**Brms1l (Breast cancer metastasis-suppressor 1-like protein), Mus musculus**

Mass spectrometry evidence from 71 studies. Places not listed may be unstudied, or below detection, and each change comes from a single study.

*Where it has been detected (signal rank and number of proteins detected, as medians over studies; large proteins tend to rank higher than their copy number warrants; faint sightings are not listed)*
spermatocytes | rank 1900 of 7000 (1 study)
round spermatids | rank 2200 of 7000 (1 study)
cortical GFP-negative cells | rank 1700 of 3900 (2 studies, 1600 to 1900)
spermatogonia | rank 2500 of 7300 (1 study)
testis | rank 2800 of 8900 (2 studies, 1600 to 3900)
KP-1 cells | rank 2100 of 3600 (1 study)
kidney glomerulus | rank 3200 of 8800 (1 study)
ML-1 cells | rank 2900 of 7000 (1 study)
hepatoma cells | rank 3300 of 8600 (1 study)
muscle stem cells | rank 3100 of 6900 (1 study)
astrocytes | rank 3300 of 6200 (1 study)
embryonic stem cells | rank 3600 of 7200 (5 studies, 3100 to 4200)
embryonic fibroblasts | rank 3500 of 6500 (5 studies, 860 to 5700)
pluripotent stem cells | rank 3700 of 7000 (1 study)
naive CD4+ T cells | rank 3000 of 4500 (1 study)
mIMCD3 cells | rank 3300 of 5400 (1 study)
brain | rank 3500 of 6000 (3 studies, 2400 to 6400)
B16-F10 cells | rank 4000 of 7400 (1 study)
activated CD4+ T cells | rank 3300 of 4800 (1 study)
spinal cord stem cell cultures | rank 3400 of 4900 (1 study)
microglia | rank 4100 of 7000 (5 studies, 2900 to 5800)
lung fibroblasts | rank 4100 of 7100 (1 study)
neural progenitor cells | rank 4000 of 6300 (1 study)
neocortex | rank 3600 of 5100 (1 study)
ovary | rank 4500 of 7900 (1 study)
thymus | rank 4500 of 7900 (2 studies, 3700 to 5400)
MH22a cells | rank 4100 of 6300 (1 study)
posterior presomitic mesoderm | rank 4500 of 7400 (1 study)
CD8+ T cells | rank 4500 of 7100 (2 studies, 4100 to 4900)
anterior presomitic mesoderm | rank 4700 of 7500 (1 study)
CD4+ T cells | rank 4600 of 7100 (3 studies, 4100 to 4900)
pancreatic islets | rank 5200 of 8500 (2 studies, 4700 to 5800)
thoracic aorta | rank 5200 of 7900 (1 study)
somites | rank 5100 of 7500 (1 study)
fibroblasts | rank 5400 of 7900 (1 study)
striatum | rank 6000 of 8800 (1 study)
lung | rank 6300 of 9100 (2 studies, 5800 to 6800)
glomeruli | rank 6500 of 9700 (1 study)

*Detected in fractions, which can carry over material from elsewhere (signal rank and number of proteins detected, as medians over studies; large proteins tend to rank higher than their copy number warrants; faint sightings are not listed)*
embryonic fibroblasts, chromatin gradient fraction 2 | rank 450 of 1900 (1 study)
embryonic stem cells, chromatin | rank 1300 of 7900 (1 study)
C2C12 cells, nucleus | rank 1300 of 5800 (1 study)
embryonic stem cells, nucleus | rank 2000 of 6700 (1 study)

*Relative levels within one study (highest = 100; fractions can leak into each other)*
microglia 100, BV-2 cells 6
fractions of neural stem cells: nucleus 100, whole 42, cytosol 28

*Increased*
decellularized extracellular matrix of colon from mice | DSS colitis day 80 vs healthy | 1.8x (n=5)
mouse E14Tg2a embryonic stem cells | epiblast-like stem cells (72 h) vs 2iL ground state | 1.5x (n=3)
allograft tumors of mouse melanoma cells grown in C57BL/6 mice | Ndufs4 knockout vs non-targeting control | 1.4x (n=4)
mouse NIH 3T3 fibroblasts | 10% vs 1% fetal calf serum (48 h) | 6x (n=3)
sorted male germ cells from mouse testis | early diplotene vs late pachytene spermatocytes | 4.4x (n=3)

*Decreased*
primary B cells from mouse lymph nodes | activated vs naive | 1.7x (n=3)
CD19+ B cells sorted from lymph nodes of adult C57BL/6 mice | LPS and IL-4 (24 h) vs naive | 1.9x (n=3)
B cells purified from lymph nodes of adult C57BL/6 mice | anti-CD40 (40 h) vs naive | 2.3x (n=3)
B cells purified from lymph nodes of adult C57BL/6 mice | anti-CD40 + IL-4 (40 h) vs naive | 3.5x (n=3)
B cells purified from lymph nodes of adult C57BL/6 mice | anti-IgM (40 h) vs naive | 7.1x (n=3)
B cells purified from lymph nodes of adult C57BL/6 mice | anti-IgM + anti-CD40 (40 h) vs naive | 6.1x (n=3); this study has 2 more such comparisons
CD8+ T cells from wild-type mice | CD3/CD28 stimulation for 48 h vs not stimulated, Foxk1 knockout | 2.3x (n=4)
mouse embryonic stem cell-derived gastruloids | 96 h vs 0 h | 1.7x (n=3)
kidney of C57BL/6J mice | 4 weeks vs 1 week of age | quantified only in 1 week (n=10)
sorted male germ cells from mouse testis | zygotene vs leptotene spermatocytes | 2x (n=3)

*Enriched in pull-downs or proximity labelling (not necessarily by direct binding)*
anti-FLAG pull-downs from mouse embryonic fibroblasts | HDAC1-FLAG pull-down vs control pull-down | quantified only in HDAC1-FLAG (n=4)
anti-TET1 ChIP-MS pull-downs from mouse embryonic stem cells grown in serum plus LIF | TET1 pull-down from wild-type cells vs Tet1 knockout cells | quantified only in wild type (n=3)
anti-FLAG pull-downs from Hdac1/2 double-knockout mouse embryonic stem cells | wild-type HDAC1-Flag pull-down vs no-rescue control pull-down | quantified only in HDAC1 WT (n=4)

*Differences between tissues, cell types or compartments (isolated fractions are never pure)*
Mus musculus | isolated brain endothelial cells vs full brain tissue | 2.1x higher (n=4)
Mus musculus | kidney vs brain | 1.5x higher (n=2)
mouse neural stem cells | nucleus vs whole cell input | 2.2x higher (n=4)
mouse neural stem cells | nucleus vs cytosol | 3.3x higher (n=4)

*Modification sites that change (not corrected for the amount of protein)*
S197 phosphorylation (Q3U1T3): mouse 3T3-L1 adipocytes differentiated in culture | TNF vs untreated, both insulin-stimulated | 1.8x higher (n=4)
S197 phosphorylation (Q3U1T3): mouse 3T3-L1 adipocytes differentiated in culture | TNF vs untreated, both unstimulated | 2.3x higher (n=4)
S197 phosphorylation (Q3U1T3): mouse Ba/F3 pro-B cells expressing JAK2 | JAK2 V617F vs wild-type JAK2, both untreated | 1.8x lower (n=4)
S197 phosphorylation (Q3U1T3): quiescent primary lung fibroblasts from mice, grown to confluence in culture | 32 °C vs 37 °C, both in 350 mOsm/l medium | 1.7x lower (n=2)